# P0429G06.10 Glycine cleavage system P protein in Oryza sativa

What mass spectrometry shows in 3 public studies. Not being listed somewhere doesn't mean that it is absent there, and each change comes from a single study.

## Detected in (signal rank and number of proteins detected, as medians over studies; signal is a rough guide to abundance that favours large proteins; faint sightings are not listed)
  leaf  #310 of 7800 (3 studies, 35 to 2800)
  seed  #1400 of 6000 (1 study)

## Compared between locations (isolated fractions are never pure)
  seed vs leaf — Oryza sativa — 4.5-fold lower (n=3)